## N-Lactoyl tyrosine

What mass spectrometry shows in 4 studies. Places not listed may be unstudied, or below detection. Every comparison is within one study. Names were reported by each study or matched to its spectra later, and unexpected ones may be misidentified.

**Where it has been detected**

- skeletal muscle (Bos taurus); 1 study
- blood plasma (Homo sapiens); 1 study
- stomach contents (Mus musculus); 1 study
- proximal small intestine contents (Mus musculus); 1 study
- mid small intestine contents (Mus musculus); 1 study
- distal small intestine contents (Mus musculus); 1 study
- rumen fluid (Ovis aries); 1 study

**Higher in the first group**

- luminal contents of the cecum of C57BL/6 mice; amoxicillin vs vehicle: 3.9x (n=6)

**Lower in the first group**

- luminal contents of the distal small intestine of C57BL/6 mice; amoxicillin vs vehicle: 4.6x (n=6)
- luminal contents of the mid small intestine of C57BL/6 mice; amoxicillin vs vehicle: 2.1x (n=6)
- luminal contents of the stomach of C57BL/6 mice; amoxicillin vs vehicle: 4.5x (n=6)